## Salmo salar FEL, Fish-egg lectin [B5X7U2]

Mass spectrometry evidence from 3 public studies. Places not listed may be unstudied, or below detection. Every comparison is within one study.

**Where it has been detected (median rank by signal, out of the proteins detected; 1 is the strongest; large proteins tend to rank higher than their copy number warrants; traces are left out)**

blood serum: no. 110 of 440 (1 study)
blood plasma: no. 150 of 370 (1 study)
pituitary gland: no. 1300 of 9400 (1 study)
telencephalon: no. 3900 of 9700 (1 study)
medulla oblongata: no. 4200 of 9100 (1 study)
optic tectum: no. 4400 of 9400 (1 study)
cerebellum: no. 4500 of 9300 (1 study)